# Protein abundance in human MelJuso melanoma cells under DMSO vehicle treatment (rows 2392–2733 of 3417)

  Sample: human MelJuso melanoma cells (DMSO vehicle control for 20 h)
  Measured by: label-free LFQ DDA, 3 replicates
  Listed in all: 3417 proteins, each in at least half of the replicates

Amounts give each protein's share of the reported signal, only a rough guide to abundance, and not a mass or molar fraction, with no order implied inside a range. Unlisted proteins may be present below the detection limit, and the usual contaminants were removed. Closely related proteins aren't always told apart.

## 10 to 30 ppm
Gene	Name
AARSD1	Alanyl-tRNA editing protein Aarsd1
AASS	Alpha-aminoadipic semialdehyde synthase, mitochondrial
ABCB10	ATP-binding cassette sub-family B member 10, mitochondrial
ACAA1	3-ketoacyl-CoA thiolase, peroxisomal
ADGRE5	Adhesion G protein-coupled receptor E5
AHCYL1/AHCYL2	S-adenosylhomocysteine hydrolase-like protein 1
AHNAK2	Protein AHNAK2
AIDA	Axin interactor, dorsalization-associated protein
AK3	GTP:AMP phosphotransferase AK3, mitochondrial
AKR1C1	Aldo-keto reductase family 1 member C1
AKR1C3	Aldo-keto reductase family 1 member C3
ANKIB1	Ankyrin repeat and IBR domain-containing protein 1
ANKRD17	Ankyrin repeat domain-containing protein 17
AP1S1	AP-1 complex subunit sigma-1A
APOO	MICOS complex subunit MIC26
ARFGEF2	Brefeldin A-inhibited guanine nucleotide-exchange protein 2
ARFIP1	Arfaptin-1
ARGLU1	Arginine and glutamate-rich protein 1
ARHGEF18	Rho guanine nucleotide exchange factor 18
ARL2	ADP-ribosylation factor-like protein 2
ARMC1	Armadillo repeat-containing protein 1
ATP6AP2	Renin receptor
ATP6V0D1	V-type proton ATPase subunit d 1
ATP6V1H	V-type proton ATPase subunit H
ATRX	Transcriptional regulator ATRX
AUP1	Lipid droplet-regulating VLDL assembly factor AUP1
BABAM2	BRISC and BRCA1-A complex member 2
BAG2	BAG family molecular chaperone regulator 2
BCAT1	Branched-chain-amino-acid aminotransferase, cytosolic
BCL2L13	Bcl-2-like protein 13
BID	BH3-interacting domain death agonist
BRD2	Bromodomain-containing protein 2
BRI3BP	BRI3-binding protein
C11orf68	UPF0696 protein C11orf68
C19orf53	Leydig cell tumor 10 kDa protein homolog
CARHSP1	Calcium-regulated heat-stable protein 1
CASP3	Caspase-3
CBFB	Core-binding factor subunit beta
CBR3	Carbonyl reductase [NADPH] 3
CCDC51	Mitochondrial potassium channel
CCDC6	Coiled-coil domain-containing protein 6
CCDC93	Coiled-coil domain-containing protein 93
CD63	CD63 antigen
CDK5	Cyclin-dependent kinase 5
CDS2	Phosphatidate cytidylyltransferase 2
CHD8	Chromodomain-helicase-DNA-binding protein 8
CHID1	Chitinase domain-containing protein 1
CHMP2A	Charged multivesicular body protein 2a
CKS1B	Cyclin-dependent kinases regulatory subunit 1
CLPTM1L	Lipid scramblase CLPTM1L
COMMD9	COMM domain-containing protein 9
COX7A2L	Cytochrome c oxidase subunit 7A2-like, mitochondrial
CPPED1	Serine/threonine-protein phosphatase CPPED1
CRIPT	Cysteine-rich PDZ-binding protein
CRK	Adapter molecule crk
CTAG1A	Cancer/testis antigen 1
CTR9	RNA polymerase-associated protein CTR9 homolog
CWC15	Spliceosome-associated protein CWC15 homolog
CWC22	Pre-mRNA-splicing factor CWC22 homolog
CYP51A1	Lanosterol 14-alpha demethylase
DCP1A	mRNA-decapping enzyme 1A
DDRGK1	DDRGK domain-containing protein 1
DDX10	Probable ATP-dependent RNA helicase DDX10
DDX24	ATP-dependent RNA helicase DDX24
DDX41	Probable ATP-dependent RNA helicase DDX41
DEGS1	Sphingolipid delta(4)-desaturase DES1
DERL2	Derlin-2
DHTKD1	2-oxoadipate dehydrogenase complex component E1
DHX29	ATP-dependent RNA helicase DHX29
DHX37	Probable ATP-dependent RNA helicase DHX37
DNAJC3	DnaJ homolog subfamily C member 3
DNPEP	Aspartyl aminopeptidase
DOLPP1	Dolichyldiphosphatase 1
DR1	Protein Dr1
DTD1	D-aminoacyl-tRNA deacylase 1
DYNLRB1/DYNLRB2	Dynein light chain roadblock-type 1
EARS2	Nondiscriminating glutamyl-tRNA synthetase EARS2, mitochondrial
EED	Polycomb protein EED
EFL1	Elongation factor-like GTPase 1
EIF2B3	Translation initiation factor eIF2B subunit gamma
EIF2B4	Translation initiation factor eIF2B subunit delta
EIF2B5	Translation initiation factor eIF2B subunit epsilon
EIF2D	Eukaryotic translation initiation factor 2D
EIF4E2	Eukaryotic translation initiation factor 4E type 2
EIF4EBP1	Eukaryotic translation initiation factor 4E-binding protein 1
EIF4G3	Eukaryotic translation initiation factor 4 gamma 3
ELOVL5	Very long chain fatty acid elongase 5
ELP1	Elongator complex protein 1
ELP3	Elongator complex protein 3
EMC7	Endoplasmic reticulum membrane protein complex subunit 7
EPB41L1	Band 4.1-like protein 1
EPS15L1	Epidermal growth factor receptor substrate 15-like 1
ERAL1	GTPase Era, mitochondrial
ERGIC3	Endoplasmic reticulum-Golgi intermediate compartment protein 3
EXOC3	Exocyst complex component 3
EXOC4	Exocyst complex component 4
FADD	FAS-associated death domain protein
FAH	Fumarylacetoacetase
FAM136A	Protein FAM136A
FANCI	Fanconi anemia group I protein
FASTKD2	FAST kinase domain-containing protein 2, mitochondrial
FERMT1	Fermitin family homolog 1
FMR1	Fragile X messenger ribonucleoprotein 1
FTO	Alpha-ketoglutarate-dependent dioxygenase FTO
GABPA	GA-binding protein alpha chain
GALK1	Galactokinase
GCDH	Glutaryl-CoA dehydrogenase, mitochondrial
GFPT2	Glutamine--fructose-6-phosphate aminotransferase [isomerizing] 2
GID8	Glucose-induced degradation protein 8 homolog
GLRX5	Glutaredoxin-related protein 5, mitochondrial
GLTP	Glycolipid transfer protein
GMFB	Glia maturation factor beta
GMPPB	Mannose-1-phosphate guanylyltransferase catalytic subunit beta
GNAQ	Guanine nucleotide-binding protein G(q) subunit alpha
GNL3L	Guanine nucleotide-binding protein-like 3-like protein
GOLGA2	Golgin subfamily A member 2
GOLGA3	Golgin subfamily A member 3
GOLGA4	Golgin subfamily A member 4
GPAA1	GPI-anchor transamidase component GPAA1
GRIPAP1	GRIP1-associated protein 1
GSK3B	Glycogen synthase kinase-3 beta
GTF3C2	General transcription factor 3C polypeptide 2
GTF3C3	General transcription factor 3C polypeptide 3
GTF3C5	General transcription factor 3C polypeptide 5
GUCY1A1	Guanylate cyclase soluble subunit alpha-1
HAX1	HCLS1-associated protein X-1
HMBS	Porphobilinogen deaminase
HSDL1	Inactive hydroxysteroid dehydrogenase-like protein 1
HTT	Huntingtin
IFI35	Interferon-induced 35 kDa protein
IKBKB	Inhibitor of nuclear factor kappa-B kinase subunit beta
ILKAP	Integrin-linked kinase-associated serine/threonine phosphatase 2C
IMPDH1	Inosine-5'-monophosphate dehydrogenase 1
IMUP	Immortalization up-regulated protein
INTS7	Integrator complex subunit 7
INTS9	Integrator complex subunit 9
IPO8	Importin-8
IQGAP3	Ras GTPase-activating-like protein IQGAP3
IRF2BP2	Interferon regulatory factor 2-binding protein 2
ISY1	Pre-mRNA-splicing factor ISY1 homolog
ISYNA1	Inositol-3-phosphate synthase 1
ITCH	E3 ubiquitin-protein ligase Itchy homolog
JUNB	Transcription factor JunB
JUND	Transcription factor JunD
KDM6A	Lysine-specific demethylase 6A
KGD4	Alpha-ketoglutarate dehydrogenase component 4
LARS2	Leucine--tRNA ligase, mitochondrial
LEMD3	Inner nuclear membrane protein Man1
LIG1	DNA ligase 1
LIMS1	LIM and senescent cell antigen-like-containing domain protein 1
LLGL1	Lethal(2) giant larvae protein homolog 1
LMO7	LIM domain only protein 7
LSM2	U6 snRNA-associated Sm-like protein LSm2
LSM5	U6 snRNA-associated Sm-like protein LSm5
LSM7	U6 snRNA-associated Sm-like protein LSm7
LTV1	Protein LTV1 homolog
LUZP1	Leucine zipper protein 1
MAGED2	Melanoma-associated antigen D2
MAN2B1	Lysosomal alpha-mannosidase
MAP4K4	Mitogen-activated protein kinase kinase kinase kinase 4
MAZ	Myc-associated zinc finger protein
MECP2	Methyl-CpG-binding protein 2
MEPCE	7SK snRNA methylphosphate capping enzyme
METTL13	eEF1A lysine and N-terminal methyltransferase
MGST3	Glutathione S-transferase 3, mitochondrial
MICALL1	MICAL-like protein 1
MINPP1	Multiple inositol polyphosphate phosphatase 1
MPI	Mannose-6-phosphate isomerase
MPRIP	Myosin phosphatase Rho-interacting protein
MRPL23	Large ribosomal subunit protein uL23m
MRPL30	Large ribosomal subunit protein uL30m
MRPL32	Large ribosomal subunit protein bL32m
MRPL34	Large ribosomal subunit protein bL34m
MRPL57	Large ribosomal subunit protein mL63
MRPS14	Small ribosomal subunit protein uS14m
MRPS15	Small ribosomal subunit protein uS15m
MRPS28	Small ribosomal subunit protein bS1m
MRRF	Ribosome-recycling factor, mitochondrial
MSH3	DNA mismatch repair protein Msh3
MT-ND1	NADH-ubiquinone oxidoreductase chain 1
MT-ND4	NADH-ubiquinone oxidoreductase chain 4
MTFR1	Mitochondrial fission regulator 1
MTOR	Serine/threonine-protein kinase mTOR
MYO5C	Unconventional myosin-Vc
NACC1	Nucleus accumbens-associated protein 1
NADK2	NAD kinase 2, mitochondrial
NCDN	Neurochondrin
NDC1	Nucleoporin NDC1
NDUFAF4	NADH dehydrogenase [ubiquinone] 1 alpha subcomplex assembly factor 4
NDUFB1	NADH dehydrogenase [ubiquinone] 1 beta subcomplex subunit 1
NFKB1	Nuclear factor NF-kappa-B p105 subunit
NHLRC2	NHL repeat-containing protein 2
NIF3L1	NIF3-like protein 1
NIT1	Deaminated glutathione amidase
NOSIP	Nitric oxide synthase-interacting protein
NSUN5	28S rRNA (cytosine-C(5))-methyltransferase
NT5C2	Cytosolic purine 5'-nucleotidase
NT5DC2	5'-nucleotidase domain-containing protein 2
NUB1	NEDD8 ultimate buster 1
NUDCD3	NudC domain-containing protein 3
NUDT2	Bis(5'-nucleosyl)-tetraphosphatase [asymmetrical]
NUP43	Nucleoporin Nup43
ORMDL2/ORMDL1	ORM1-like protein 2
OSBPL10	Oxysterol-binding protein-related protein 10
OVCA2	Esterase OVCA2
P3H3	Prolyl 3-hydroxylase 3
PACSIN3	Protein kinase C and casein kinase substrate in neurons protein 3
PARVA	Alpha-parvin
PCF11	Pre-mRNA cleavage complex 2 protein Pcf11
PDHX	Pyruvate dehydrogenase protein X component, mitochondrial
PFDN1	Prefoldin subunit 1
PGM3	Phosphoacetylglucosamine mutase
PHAX	Phosphorylated adapter RNA export protein
PHIP	PH-interacting protein
PHPT1	14 kDa phosphohistidine phosphatase
PIGK	GPI-anchor transamidase
PIGU	GPI-anchor transamidase component PIGU
PITPNA	Phosphatidylinositol transfer protein alpha isoform
PLCB3	1-phosphatidylinositol 4,5-bisphosphate phosphodiesterase beta-3
PLCG1	1-phosphatidylinositol 4,5-bisphosphate phosphodiesterase gamma-1
PLCH1	1-phosphatidylinositol 4,5-bisphosphate phosphodiesterase eta-1
POLD3	DNA polymerase delta subunit 3
POLE3	DNA polymerase epsilon subunit 3
POLR1G	DNA-directed RNA polymerase I subunit RPA34
POLR2L	DNA-directed RNA polymerases I, II, and III subunit RPABC5
PPAT	Amidophosphoribosyltransferase
PPFIA1	Liprin-alpha-1
PPHLN1	Periphilin-1
PPM1B	Protein phosphatase 1B
PPOX	Protoporphyrinogen oxidase
PPP1R10	Serine/threonine-protein phosphatase 1 regulatory subunit 10
PPP4C	Serine/threonine-protein phosphatase 4 catalytic subunit
PPP4R3A	Serine/threonine-protein phosphatase 4 regulatory subunit 3A
PQBP1	Polyglutamine-binding protein 1
PRIM2	DNA primase large subunit
PRKRA	Interferon-inducible double-stranded RNA-dependent protein kinase activator A
PRMT3	Protein arginine N-methyltransferase 3
PRRC1	Protein PRRC1
PSMB9	Proteasome subunit beta type-9
PSMD9	26S proteasome non-ATPase regulatory subunit 9
PSME3IP1	PSME3-interacting protein
PSMG2	Proteasome assembly chaperone 2
PTP4A1/PTP4A2	Protein tyrosine phosphatase type IVA 1
PTPN23	Tyrosine-protein phosphatase non-receptor type 23
PTRHD1	Putative peptidyl-tRNA hydrolase PTRHD1
QRICH1	Transcriptional regulator QRICH1
RAB12	Ras-related protein Rab-12
RAP1A	Ras-related protein Rap-1A
RASA1	Ras GTPase-activating protein 1
RBBP5	Retinoblastoma-binding protein 5
RBM15	RNA-binding protein 15
RBM26	RNA-binding protein 26
RBM27	RNA-binding protein 27
RBMXL1	RNA binding motif protein, X-linked-like-1
RCN3	Reticulocalbin-3
REXO4	RNA exonuclease 4
RFC1	Replication factor C subunit 1
RIOX2	Ribosomal oxygenase 2
RNF2	E3 ubiquitin-protein ligase RING2
RPL26L1	Ribosomal protein uL24-like
RPS6KA1	Ribosomal protein S6 kinase alpha-1
RRAS2	Ras-related protein R-Ras2
RRP8	Ribosomal RNA-processing protein 8
RSU1	Ras suppressor protein 1
RTF2	Replication termination factor 2
SAMHD1	Deoxynucleoside triphosphate triphosphohydrolase SAMHD1
SAP30BP	SAP30-binding protein
SCAF4	SR-related and CTD-associated factor 4
SCAMP1	Secretory carrier-associated membrane protein 1
SDC1	Syndecan-1
SEC16A	Protein transport protein Sec16A
SENP3	Sentrin-specific protease 3
SEPHS1	Selenide, water dikinase 1
SERPINB1	Leukocyte elastase inhibitor
SERPINE2	Glia-derived nexin
SHC1	SHC-transforming protein 1
SKIC2	Superkiller complex protein 2
SKIC3	Superkiller complex protein 3
SKIC8	Superkiller complex protein 8
SLC35B2	Adenosine 3'-phospho 5'-phosphosulfate transporter 1
SLC38A2	Sodium-coupled neutral amino acid symporter 2
SLC4A1AP	Kanadaptin
SLFN5	Schlafen family member 5
SMAP	Small acidic protein
SMARCA1	SWI/SNF-related matrix-associated actin-dependent regulator of chromatin subfamily A member 1
SMC6	Structural maintenance of chromosomes protein 6
SMPD4	Sphingomyelin phosphodiesterase 4
SPATS2L	SPATS2-like protein
SPTBN2	Spectrin beta chain, non-erythrocytic 2
SRC	Proto-oncogene tyrosine-protein kinase Src
STARD9	StAR-related lipid transfer protein 9
SUN1	SUN domain-containing protein 1
SYNM	Synemin
TARBP2	RISC-loading complex subunit TARBP2
TBC1D13	TBC1 domain family member 13
TELO2	Telomere length regulation protein TEL2 homolog
TEX264	Testis-expressed protein 264
TFB1M	Dimethyladenosine transferase 1, mitochondrial
THOC3	THO complex subunit 3
TIA1	Cytotoxic granule associated RNA binding protein TIA1
TIMM23/TIMM23B	Mitochondrial import inner membrane translocase subunit Tim23
TIMMDC1	Complex I assembly factor TIMMDC1, mitochondrial
TK1	Thymidine kinase, cytosolic
TMEM165	Putative divalent cation/proton antiporter TMEM165
TMEM87A	Transmembrane protein 87A
TNS3	Tensin-3
TRIP12	E3 ubiquitin-protein ligase TRIP12
TSEN15	tRNA-splicing endonuclease subunit Sen15
TTC27	Tetratricopeptide repeat protein 27
TUBGCP3	Gamma-tubulin complex component 3
TXNIP	Thioredoxin-interacting protein
UACA	Uveal autoantigen with coiled-coil domains and ankyrin repeats
UBAP2	Ubiquitin-associated protein 2
UBASH3B	Ubiquitin-associated and SH3 domain-containing protein B
UBE2L6	Ubiquitin/ISG15-conjugating enzyme E2 L6
UBE2S	Ubiquitin-conjugating enzyme E2 S
UBR5	E3 ubiquitin-protein ligase UBR5
UFL1	E3 UFM1-protein ligase 1
UFM1	Ubiquitin-fold modifier 1
UHRF2	E3 ubiquitin-protein ligase UHRF2
UQCC1	Ubiquinol-cytochrome c reductase complex assembly factor 1
URM1	Ubiquitin-related modifier 1
UTP11	Probable U3 small nucleolar RNA-associated protein 11
UTP25	U3 small nucleolar RNA-associated protein 25 homolog
VAMP5	Vesicle-associated membrane protein 5
VAMP7	Vesicle-associated membrane protein 7
VKORC1L1	Vitamin K epoxide reductase complex subunit 1-like protein 1
VPS13D	Intermembrane lipid transfer protein VPS13D
VPS25	Vacuolar protein-sorting-associated protein 25
VPS45	Vacuolar protein sorting-associated protein 45
VPS4A	Vacuolar protein sorting-associated protein 4A
WAPL	Wings apart-like protein homolog
WBP2	WW domain-binding protein 2
WDR33	pre-mRNA 3' end processing protein WDR33
WTAP	Pre-mRNA-splicing regulator WTAP
XPC	DNA repair protein complementing XP-C cells
XRCC1	DNA repair protein XRCC1
YAP1	Transcriptional coactivator YAP1
YRDC	Threonylcarbamoyl-AMP synthase
ZC3H18	Zinc finger CCCH domain-containing protein 18
ZFPL1	Zinc finger protein-like 1
ZNF638	Zinc finger protein 638